VIT_05s0077g01070, Usp domain-containing protein, Vitis vinifera

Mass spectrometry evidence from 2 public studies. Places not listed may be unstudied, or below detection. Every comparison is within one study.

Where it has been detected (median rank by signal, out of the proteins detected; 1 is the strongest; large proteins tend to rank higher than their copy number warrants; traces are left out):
- berry skin (Vitis vinifera with Vitis berlandieri with Vitis riparia); #310 of 1000 (1 study)
- berry skin; #440 of 1000 (1 study)
- berry mesocarp; #660 of 1400 (1 study)

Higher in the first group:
- post-veraison vs pre-veraison, in berry mesocarp of Niagara Rosada grapevine: 2.3× (n=3)
- post-veraison vs veraison, in berry mesocarp of Niagara Rosada grapevine: 3.9× (n=3)